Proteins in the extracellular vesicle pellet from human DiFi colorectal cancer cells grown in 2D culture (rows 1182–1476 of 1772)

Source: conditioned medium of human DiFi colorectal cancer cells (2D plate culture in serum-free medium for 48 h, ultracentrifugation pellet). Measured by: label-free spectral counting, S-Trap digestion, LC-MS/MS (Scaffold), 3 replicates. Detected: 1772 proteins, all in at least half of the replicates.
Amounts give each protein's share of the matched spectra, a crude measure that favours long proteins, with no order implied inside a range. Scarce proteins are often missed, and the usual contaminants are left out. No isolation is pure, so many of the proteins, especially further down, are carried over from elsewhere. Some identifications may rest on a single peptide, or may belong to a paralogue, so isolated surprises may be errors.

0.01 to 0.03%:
  AACS – Acetoacetyl-CoA synthetase  usual location: cytoplasm and cytosol
  ABI1 – Abl interactor 1  usual location: cytoplasm and nucleus
  ACAA2 – 3-ketoacyl-CoA thiolase, mitochondrial  usual location: mitochondrion
  ADRM1 – Proteasomal ubiquitin receptor ADRM1  usual location: cytoplasm and nucleus
  AHCYL1 – S-adenosylhomocysteine hydrolase-like protein 1  usual location: endoplasmic reticulum and cytoplasm
  AP1M2 – AP-1 complex subunit mu-2  usual location: Golgi and cytoplasmic vesicle
  APAF1 – Apoptotic protease-activating factor 1  usual location: cytoplasm
  ARFGEF2 – Brefeldin A-inhibited guanine nucleotide-exchange protein 2  usual location: cytoplasm and membrane
  ARL1 – ADP-ribosylation factor-like protein 1  usual location: Golgi and membrane
  ARMC8 – Armadillo repeat-containing protein 8  usual location: nucleus and cytoplasm
  ATG7 – Ubiquitin-like modifier-activating enzyme ATG7  usual location: cytoplasm and preautophagosomal structure
  ATP6V1B2 – V-type proton ATPase subunit B, brain isoform  usual location: apical cell membrane and melanosome
  B2M – Beta-2-microglobulin  usual location: secreted and cell surface
  B3GNT5 – Lactosylceramide 1,3-N-acetyl-beta-D-glucosaminyltransferase  usual location: Golgi
  BZW2 – eIF5-mimic protein 1  usual location: cytoplasm
  CACYBP – Calcyclin-binding protein  usual location: nucleus and cytoplasm
  CANT1 – Soluble calcium-activated nucleotidase 1  usual location: endoplasmic reticulum and Golgi
  CASP6 – Caspase-6  usual location: cytoplasm and nucleus
  CBLB – E3 ubiquitin-protein ligase CBL-B  usual location: cytoplasm
  CBSL – Cystathionine beta-synthase-like protein
  CBX3 – Chromobox protein homolog 3  usual location: nucleus
  CCNL1 – Cyclin-L1  usual location: nucleus and nucleoplasm
  CDC23 – Cell division cycle protein 23 homolog
  CLDND1 – Claudin domain-containing protein 1  usual location: cell junction and tight junction
  COG1 – Conserved oligomeric Golgi complex subunit 1  usual location: Golgi
  COG2 – Conserved oligomeric Golgi complex subunit 2  usual location: Golgi
  COPS3 – COP9 signalosome complex subunit 3  usual location: cytoplasm and nucleus
  COPS6 – COP9 signalosome complex subunit 6  usual location: nucleus and cytoplasm
  CRYZ – Quinone oxidoreductase  usual location: cytoplasm
  CSK – Tyrosine-protein kinase CSK  usual location: cytoplasm and cell membrane
  CTNND1 – Catenin delta-1  usual location: cell junction and adherens junction
  CUL2 – Cullin-2  usual location: nucleus
  DHX16 – Pre-mRNA-splicing factor ATP-dependent RNA helicase DHX16  usual location: nucleus and nucleoplasm
  DHX29 – ATP-dependent RNA helicase DHX29  usual location: cytoplasm
  DHX30 – ATP-dependent RNA helicase DHX30  usual location: cytoplasm and mitochondrion
  DMD – Dystrophin  usual location: cell membrane and sarcolemma
  DPP3 – Dipeptidyl peptidase 3  usual location: cytoplasm and cytosol
  DYNLL1 – Dynein light chain 1, cytoplasmic  usual location: cytoplasm and cytoskeleton
  EEFSEC – Selenocysteine-specific elongation factor  usual location: cytoplasm and nucleus
  EIF1AX – Eukaryotic translation initiation factor 1A, X-chromosomal  usual location: cytoplasm
  EIF2B1 – Translation initiation factor eIF2B subunit alpha  usual location: cytoplasm and cytosol
  EIF2B3 – Translation initiation factor eIF2B subunit gamma  usual location: cytoplasm and cytosol
  EIF4G1 – Eukaryotic translation initiation factor 4 gamma 1  usual location: cytoplasm and nucleus
  ELAC2 – Zinc phosphodiesterase ELAC protein 2  usual location: mitochondrion and nucleus
  EPB41L5 – Band 4.1-like protein 5  usual location: cytoplasm and cell junction
  ETFA – Electron transfer flavoprotein subunit alpha, mitochondrial  usual location: mitochondrion
  ETFB – Electron transfer flavoprotein subunit beta  usual location: mitochondrion
  EXOC1 – Exocyst complex component 1  usual location: midbody and midbody ring
  EXOSC9 – Exosome complex component RRP45  usual location: cytoplasm and nucleus
  FABP5 – Fatty acid-binding protein 5  usual location: cytoplasm and nucleus
  FAM3C – Protein FAM3C  usual location: secreted and cytoplasmic vesicle
  FDPS – Farnesyl pyrophosphate synthase  usual location: cytoplasm
  FLOT1 – Flotillin-1  usual location: cell membrane and endosome
  FRYL – Protein furry homolog-like
  FUCA2 – Plasma alpha-L-fucosidase  usual location: secreted
  FUT2 – Galactoside alpha-(1,2)-fucosyltransferase 2  usual location: Golgi
  GAR1 – H/ACA ribonucleoprotein complex subunit 1  usual location: nucleus and nucleolus
  GMPR2 – GMP reductase 2
  GNA13 – Guanine nucleotide-binding protein subunit alpha-13  usual location: cell membrane and melanosome
  GNB1L – Guanine nucleotide-binding protein subunit beta-like protein 1  usual location: cytoplasm and nucleus
  GNL1 – Guanine nucleotide-binding protein-like 1
  GORASP2 – Golgi reassembly-stacking protein 2  usual location: Golgi and endoplasmic reticulum
  GSTM3 – Glutathione S-transferase Mu 3  usual location: cytoplasm
  GSTO1 – Glutathione S-transferase omega-1  usual location: cytoplasm and cytosol
  GTF3C4 – General transcription factor 3C polypeptide 4  usual location: nucleus
  HMGB1 – High mobility group protein B1  usual location: nucleus and chromosome
  HNRNPA1 – Heterogeneous nuclear ribonucleoprotein A1  usual location: nucleus and cytoplasm
  HNRNPA3 – Heterogeneous nuclear ribonucleoprotein A3  usual location: nucleus
  HNRNPAB – Heterogeneous nuclear ribonucleoprotein A/B  usual location: nucleus and cytoplasm
  HNRNPH1 – Heterogeneous nuclear ribonucleoprotein H  usual location: nucleus and nucleoplasm
  HSPA9 – Stress-70 protein, mitochondrial  usual location: mitochondrion and nucleus
  INTS5 – Integrator complex subunit 5  usual location: nucleus and cytoplasm
  ITPK1 – Inositol-tetrakisphosphate 1-kinase
  KDELR2 – ER lumen protein-retaining receptor 2  usual location: endoplasmic reticulum and Golgi
  KLK10 – Kallikrein-10  usual location: secreted
  KRTCAP3 – Keratinocyte-associated protein 3  usual location: membrane
  LAMP2 – Lysosome-associated membrane glycoprotein 2  usual location: lysosome and endosome membrane
  LIG1 – DNA ligase 1  usual location: nucleus
  LRP6 – Low-density lipoprotein receptor-related protein 6  usual location: cell membrane and endoplasmic reticulum
  LUC7L2 – Putative RNA-binding protein Luc7-like 2  usual location: nucleus and nucleoplasm
  MARCKSL1 – MARCKS-related protein  usual location: cytoplasm and cytoskeleton
  MAT2B – Methionine adenosyltransferase 2 subunit beta
  MDK – Midkine  usual location: secreted
  METAP2 – Methionine aminopeptidase 2  usual location: cytoplasm
  MFAP2 – Microfibrillar-associated protein 2  usual location: secreted and extracellular space
  MOGS – Mannosyl-oligosaccharide glucosidase  usual location: endoplasmic reticulum
  MRE11 – Double-strand break repair protein MRE11  usual location: nucleus and chromosome
  MROH1 – Maestro heat-like repeat-containing protein family member 1  usual location: lysosome
  MST1R – Macrophage-stimulating protein receptor  usual location: membrane
  MTA1 – Metastasis-associated protein MTA1  usual location: nucleus and cytoplasm
  MYO1E – Unconventional myosin-Ie  usual location: cytoplasm and cytoskeleton
  NAGK – N-acetyl-D-glucosamine kinase
  NCAPD2 – Condensin complex subunit 1  usual location: nucleus and cytoplasm
  NCK2 – Cytoplasmic protein NCK2  usual location: cytoplasm and endoplasmic reticulum
  NECTIN2 – Nectin-2  usual location: cell membrane
  NELFB – Negative elongation factor B  usual location: nucleus
  NMD3 – 60S ribosomal export protein NMD3  usual location: cytoplasm and nucleus
  NUCB1 – Nucleobindin-1  usual location: Golgi and cytoplasm
  NUP54 – Nucleoporin p54  usual location: nucleus and nuclear pore complex
  NUP88 – Nuclear pore complex protein Nup88  usual location: nucleus and nuclear pore complex
  PACSIN2 – Protein kinase C and casein kinase substrate in neurons protein 2  usual location: cytoplasm and cytoskeleton
  PAFAH1B3 – Platelet-activating factor acetylhydrolase IB subunit alpha1  usual location: cytoplasm
  PARP1 – Poly [ADP-ribose] polymerase 1  usual location: chromosome and nucleus
  PCDH19 – Protocadherin-19  usual location: cell membrane
  PEBP1 – Phosphatidylethanolamine-binding protein 1  usual location: cytoplasm
  PGAM5 – Serine/threonine-protein phosphatase PGAM5, mitochondrial  usual location: mitochondrion
  PHKB – Phosphorylase b kinase regulatory subunit beta  usual location: cell membrane
  PIK3C2B – Phosphatidylinositol 4-phosphate 3-kinase C2 domain-containing subunit beta  usual location: microsome and cell membrane
  PLEKHB2 – Pleckstrin homology domain-containing family B member 2  usual location: recycling endosome membrane
  PLSCR3 – Phospholipid scramblase 3  usual location: mitochondrion and nucleus
  PLXNB1 – Plexin-B1  usual location: cell membrane and secreted
  PMPCA – Mitochondrial-processing peptidase subunit alpha  usual location: mitochondrion
  POLR3B – DNA-directed RNA polymerase III subunit RPC2  usual location: nucleus and cytoplasm
  POLR3C – DNA-directed RNA polymerase III subunit RPC3  usual location: nucleus
  PPME1 – Protein phosphatase methylesterase 1
  PPP3CA – Protein phosphatase 3 catalytic subunit alpha  usual location: cytoplasm and cell membrane
  PPT1 – Palmitoyl-protein thioesterase 1  usual location: lysosome and secreted
  PRDX4 – Peroxiredoxin-4  usual location: cytoplasm and endoplasmic reticulum
  PRKCI – Protein kinase C iota type  usual location: cytoplasm and membrane
  PRP4K – Serine/threonine-protein kinase PRP4 homolog  usual location: nucleus and chromosome
  PRPF40A – Pre-mRNA-processing factor 40 homolog A  usual location: nucleus
  PRPSAP2 – Phosphoribosyl pyrophosphate synthase-associated protein 2
  PSME1 – Proteasome activator complex subunit 1
  PTPN1 – Tyrosine-protein phosphatase non-receptor type 1  usual location: endoplasmic reticulum
  PTPN11 – Tyrosine-protein phosphatase non-receptor type 11  usual location: cytoplasm and nucleus
  PUS7 – Pseudouridylate synthase 7 homolog  usual location: nucleus
  QDPR – Dihydropteridine reductase
  RAB20 – Ras-related protein Rab-20  usual location: Golgi and cytoplasmic vesicle
  RAB5B – Ras-related protein Rab-5B  usual location: cell membrane and early endosome membrane
  RALY – RNA-binding protein Raly  usual location: nucleus
  RANGAP1 – Ran GTPase-activating protein 1  usual location: cytoplasm and nucleus
  RFC5 – Replication factor C subunit 5  usual location: nucleus
  RHOF – Rho-related GTP-binding protein RhoF  usual location: cell membrane and cytoplasm
  RIOX2 – Ribosomal oxygenase 2  usual location: nucleus and nucleolus
  RP2 – Protein XRP2  usual location: cell membrane and cell projection
  RPA2 – Replication protein A 32 kDa subunit  usual location: nucleus and pml body
  RPIA – Ribose-5-phosphate isomerase
  RPL19 – Large ribosomal subunit protein eL19  usual location: cytoplasm
  RPL31 – Large ribosomal subunit protein eL31  usual location: cytoplasm
  RPL37A – Large ribosomal subunit protein eL43  usual location: cytoplasm
  RPS19 – Small ribosomal subunit protein eS19  usual location: cytoplasm and nucleus
  RRAS2 – Ras-related protein R-Ras2  usual location: cell membrane and Golgi
  SAR1A – Small COPII coat GTPase SAR1A  usual location: endoplasmic reticulum and Golgi
  SCAMP2 – Secretory carrier-associated membrane protein 2  usual location: Golgi and recycling endosome membrane
  SEC23IP – SEC23-interacting protein  usual location: cytoplasmic vesicle and copii-coated vesicle membrane
  SF3A2 – Splicing factor 3A subunit 2  usual location: nucleus
  SLC31A1 – High affinity copper uptake protein 1  usual location: cell membrane and early endosome membrane
  SLC39A14 – Metal cation symporter ZIP14  usual location: cell membrane and apical cell membrane
  SLC39A6 – Zinc transporter ZIP6  usual location: cell membrane and cell projection
  SLC52A2 – Solute carrier family 52, riboflavin transporter, member 2  usual location: cell membrane
  SLC5A6 – Sodium-dependent multivitamin transporter  usual location: cell membrane and apical cell membrane
  SLC7A8 – Large neutral amino acids transporter small subunit 2  usual location: cell membrane and basolateral cell membrane
  SMARCC1 – SWI/SNF complex subunit SMARCC1  usual location: nucleus and cytoplasm
  SMOC1 – SPARC-related modular calcium-binding protein 1  usual location: secreted and extracellular space
  SNAP23 – Synaptosomal-associated protein 23  usual location: cell membrane and synapse
  SNRPA1 – U2 small nuclear ribonucleoprotein A'  usual location: nucleus
  SNRPN – Small nuclear ribonucleoprotein-associated protein N  usual location: nucleus
  SNU13 – NHP2-like protein 1  usual location: nucleus and nucleolus
  SPINT2 – Kunitz-type protease inhibitor 2  usual location: cell membrane and cytoplasm
  SRP14 – Signal recognition particle 14 kDa protein  usual location: cytoplasm
  SRPK2 – SRSF protein kinase 2  usual location: cytoplasm and nucleus
  STAMBP – STAM-binding protein  usual location: nucleus and membrane
  STC2 – Stanniocalcin-2  usual location: secreted
  TBL1XR1 – F-box-like/WD repeat-containing protein TBL1XR1  usual location: nucleus
  TDP2 – Tyrosyl-DNA phosphodiesterase 2  usual location: nucleus and pml body
  THOC3 – THO complex subunit 3  usual location: nucleus
  TK1 – Thymidine kinase, cytosolic  usual location: cytoplasm
  TPT1 – Translationally-controlled tumor protein  usual location: cytoplasm
  TRIM16 – Tripartite motif-containing protein 16  usual location: cytoplasm
  TSPAN1 – Tetraspanin-1  usual location: cell membrane and lysosome
  TXNDC5 – Thioredoxin domain-containing protein 5  usual location: endoplasmic reticulum
  UAP1 – UDP-N-acetylhexosamine pyrophosphorylase  usual location: cytoplasm and cytosol
  UAP1L1 – UDP-N-acetylhexosamine pyrophosphorylase-like protein 1
  UBE2D3 – Ubiquitin-conjugating enzyme E2 D3  usual location: cell membrane and endosome membrane
  UBE2L3 – Ubiquitin-conjugating enzyme E2 L3  usual location: nucleus and cytoplasm
  UBE2M – NEDD8-conjugating enzyme Ubc12
  UBE2N – Ubiquitin-conjugating enzyme E2 N  usual location: nucleus and cytoplasm
  UBE4B – Ubiquitin conjugation factor E4 B  usual location: cytoplasm and nucleus
  USP6NL – USP6 N-terminal-like protein  usual location: Golgi and cytoplasmic vesicle
  VAC14 – Protein VAC14 homolog  usual location: endosome membrane and microsome membrane
  VPS18 – Vacuolar protein sorting-associated protein 18 homolog  usual location: late endosome membrane and lysosome
  VPS4A – Vacuolar protein sorting-associated protein 4A  usual location: late endosome membrane and midbody
  VPS52 – Vacuolar protein sorting-associated protein 52 homolog  usual location: Golgi and endosome membrane
  WASHC4 – WASH complex subunit 4  usual location: early endosome
  WDR26 – WD repeat-containing protein 26  usual location: cytoplasm and nucleus
  WNT5B – Protein Wnt-5b  usual location: secreted and extracellular space
  XPO6 – Exportin-6  usual location: nucleus and cytoplasm
  YARS1 – Tyrosine--tRNA ligase, cytoplasmic  usual location: cytoplasm and nucleus

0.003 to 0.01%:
  ABHD14B – Putative protein-lysine deacylase ABHD14B  usual location: cytoplasm and nucleus
  ALDOC – Fructose-bisphosphate aldolase C
  ALPP – Alkaline phosphatase, placental type  usual location: cell membrane
  APP – Amyloid-beta precursor protein  usual location: cell membrane and membrane
  ARCN1 – Coatomer subunit delta  usual location: cytoplasm and Golgi
  ASNS – Asparagine synthetase [glutamine-hydrolyzing]
  B4GALT4 – Beta-1,4-galactosyltransferase 4  usual location: Golgi and secreted
  BAIAP2 – BAR/IMD domain-containing adapter protein 2  usual location: cytoplasm and membrane
  BOP1 – Ribosome biogenesis protein BOP1  usual location: nucleus and nucleolus
  BRIX1 – Ribosome biogenesis protein BRX1 homolog  usual location: nucleus and nucleolus
  CD55 – Complement decay-accelerating factor  usual location: cell membrane and secreted
  CDC37 – Hsp90 co-chaperone Cdc37  usual location: cytoplasm
  CDK5RAP3 – CDK5 regulatory subunit-associated protein 3  usual location: endoplasmic reticulum and cytoplasm
  CLSTN2 – Calsyntenin-2  usual location: postsynaptic cell membrane and endoplasmic reticulum
  CLU – Clusterin  usual location: secreted and cytoplasm
  CNOT9 – CCR4-NOT transcription complex subunit 9  usual location: nucleus and cytoplasm
  COPS5 – COP9 signalosome complex subunit 5  usual location: cytoplasm and cytosol
  CRKL – Crk-like protein
  CSNK2A2 – Casein kinase II subunit alpha'  usual location: nucleus and cytoplasm
  DBR1 – Lariat debranching enzyme  usual location: nucleus
  DOCK6 – Dedicator of cytokinesis protein 6  usual location: cytoplasm and perinuclear region
  DYNLT1 – Dynein light chain Tctex-type 1  usual location: Golgi and cytoplasm
  ECE1 – Endothelin-converting enzyme 1  usual location: cell membrane
  EPHA1 – Ephrin type-A receptor 1  usual location: cell membrane
  F3 – Tissue factor  usual location: membrane and secreted
  FBXL8 – F-box/LRR-repeat protein 8
  FEN1 – Flap endonuclease 1  usual location: nucleus and nucleolus
  FNTB – Protein farnesyltransferase subunit beta
  FTO – Alpha-ketoglutarate-dependent dioxygenase FTO  usual location: nucleus and cytoplasm
  GAK – Cyclin-G-associated kinase  usual location: cytoplasm and perinuclear region
  GPRC5A – Retinoic acid-induced protein 3  usual location: cell membrane and cytoplasmic vesicle membrane
  GSN – Gelsolin  usual location: cytoplasm and cytoskeleton
  GSTK1 – Glutathione S-transferase kappa 1  usual location: peroxisome
  HEXA – Beta-hexosaminidase subunit alpha  usual location: lysosome
  HINT1 – Adenosine 5'-monophosphoramidase HINT1  usual location: cytoplasm and nucleus
  HSD17B10 – 3-hydroxyacyl-CoA dehydrogenase type-2  usual location: mitochondrion
  ICAM1 – Intercellular adhesion molecule 1  usual location: membrane
  ILF3 – Interleukin enhancer-binding factor 3  usual location: nucleus and nucleolus
  KDELR1 – ER lumen protein-retaining receptor 1  usual location: Golgi and cytoplasmic vesicle
  KIF23 – Kinesin-like protein KIF23  usual location: nucleus and cytoplasm
  LGMN – Legumain  usual location: lysosome
  LIPH – Lipase member H  usual location: secreted and cell membrane
  LSM2 – U6 snRNA-associated Sm-like protein LSm2  usual location: nucleus
  LSM6 – U6 snRNA-associated Sm-like protein LSm6  usual location: cytoplasm and nucleus
  MED14 – Mediator of RNA polymerase II transcription subunit 14  usual location: nucleus
  MMP14 – Matrix metalloproteinase-14  usual location: cell membrane and melanosome
  MYBBP1A – Myb-binding protein 1A  usual location: cytoplasm and nucleus
  NCL – Nucleolin  usual location: nucleus and nucleolus
  NDRG1 – Protein NDRG1  usual location: cytoplasm and cytosol
  NIT1 – Deaminated glutathione amidase  usual location: mitochondrion and cytoplasm
  NOL11 – Nucleolar protein 11  usual location: nucleus and nucleolus
  NXF1 – Nuclear RNA export factor 1  usual location: nucleus and nucleoplasm
  OGT – UDP-N-acetylglucosamine--peptide N-acetylglucosaminyltransferase 110 kDa subunit  usual location: nucleus and cytoplasm
  PAFAH1B2 – Platelet-activating factor acetylhydrolase IB subunit alpha2  usual location: cytoplasm
  PAK1IP1 – p21-activated protein kinase-interacting protein 1  usual location: nucleus and nucleolus
  PDLIM5 – PDZ and LIM domain protein 5  usual location: postsynaptic density and presynapse
  PEF1 – Peflin  usual location: cytoplasm and endoplasmic reticulum
  PHKA1 – Phosphorylase b kinase regulatory subunit alpha, skeletal muscle isoform  usual location: cell membrane
  PNP – Purine nucleoside phosphorylase  usual location: cytoplasm
  POF1B – Protein POF1B  usual location: cell junction and tight junction
  PRMT3 – Protein arginine N-methyltransferase 3  usual location: cytoplasm and cytosol
  PSEN1 – Presenilin-1  usual location: endoplasmic reticulum and Golgi
  PSMB9 – Proteasome subunit beta type-9  usual location: cytoplasm and nucleus
  PTPN6 – Tyrosine-protein phosphatase non-receptor type 6  usual location: cytoplasm and nucleus
  QSOX2 – Sulfhydryl oxidase 2  usual location: membrane and secreted
  RAB25 – Ras-related protein Rab-25  usual location: cell membrane and cytoplasmic vesicle
  RABGGTA – Geranylgeranyl transferase type-2 subunit alpha
  RABL6 – Rab-like protein 6  usual location: cytoplasm and nucleus
  RANBP1 – Ran-specific GTPase-activating protein
  REPIN1 – DNA-binding protein REPIN1  usual location: nucleus and cytoplasm
  RHBDF1 – Inactive rhomboid protein 1  usual location: endoplasmic reticulum and Golgi
  RPL35A – Large ribosomal subunit protein eL33  usual location: cytoplasm
  RPLP2 – Large ribosomal subunit protein P2
  RTN3 – Reticulon-3  usual location: endoplasmic reticulum and Golgi
  S100A14 – Protein S100-A14  usual location: cytoplasm
  S100A4 – Protein S100-A4  usual location: secreted and nucleus
  SBDS – Ribosome maturation protein SBDS  usual location: cytoplasm and nucleus
  SBF1 – Myotubularin-related protein 5  usual location: cytoplasm and perinuclear region
  SCAMP3 – Secretory carrier-associated membrane protein 3  usual location: membrane
  SF3B4 – Splicing factor 3B subunit 4  usual location: nucleus
  SIN3A – Paired amphipathic helix protein Sin3a  usual location: nucleus and nucleolus
  SLC12A7 – Solute carrier family 12 member 7  usual location: cell membrane
  SMARCA5 – SWI/SNF-related matrix-associated actin-dependent regulator of chromatin subfamily A member 5  usual location: nucleus and chromosome
  SNX8 – Sorting nexin-8  usual location: early endosome membrane
  STAG2 – Cohesin subunit SA-2  usual location: nucleus and chromosome
  STK39 – STE20/SPS1-related proline-alanine-rich protein kinase  usual location: cytoplasm and nucleus
  STX4 – Syntaxin-4  usual location: cell membrane and cell projection
  SYMPK – Symplekin  usual location: cytoplasm and cytoskeleton
  TIMP3 – Metalloproteinase inhibitor 3  usual location: secreted and extracellular space
  TMBIM1 – Protein lifeguard 3  usual location: membrane and lysosome
  TMC7 – Transmembrane channel-like protein 7  usual location: membrane
  TMED10 – Transmembrane emp24 domain-containing protein 10  usual location: endoplasmic reticulum and Golgi
  TMED7 – Transmembrane emp24 domain-containing protein 7  usual location: endoplasmic reticulum and Golgi
  TMEM176B – Transmembrane protein 176B  usual location: nucleus
  TOR2A – Torsin-2A  usual location: endoplasmic reticulum
  TP53RK – EKC/KEOPS complex subunit TP53RK  usual location: cytoplasm and nucleus
  TPM4 – Tropomyosin alpha-4 chain  usual location: cytoplasm and cytoskeleton
  TSN – Translin  usual location: cytoplasm and nucleus
  TSPAN9 – Tetraspanin-9  usual location: membrane
  TST – Thiosulfate sulfurtransferase  usual location: mitochondrion
  UBA5 – Ubiquitin-like modifier-activating enzyme 5  usual location: cytoplasm and nucleus
  UBE2Z – Ubiquitin-conjugating enzyme E2 Z  usual location: cytoplasm and nucleus
  UGGT2 – UDP-glucose:glycoprotein glucosyltransferase 2  usual location: endoplasmic reticulum
  USO1 – General vesicular transport factor p115  usual location: cytoplasm and cytosol
  UTP15 – U3 small nucleolar RNA-associated protein 15 homolog  usual location: nucleus and nucleolus
  VAT1 – Synaptic vesicle membrane protein VAT-1 homolog  usual location: cytoplasm and mitochondrion
  WWP2 – NEDD4-like E3 ubiquitin-protein ligase WWP2  usual location: nucleus